## Oryza sativa OSJNBa0067K08.13 protein (Os04g0497000)

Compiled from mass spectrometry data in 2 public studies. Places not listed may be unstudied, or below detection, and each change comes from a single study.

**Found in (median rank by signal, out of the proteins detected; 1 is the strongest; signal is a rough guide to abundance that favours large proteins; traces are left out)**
seed | rank 1600 of 6000 (1 study)
leaf | rank 2300 of 7700 (2 studies, 850 to 3700)

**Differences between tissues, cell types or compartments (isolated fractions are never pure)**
seed vs leaf, in Oryza sativa: 2.9-fold higher (n=3)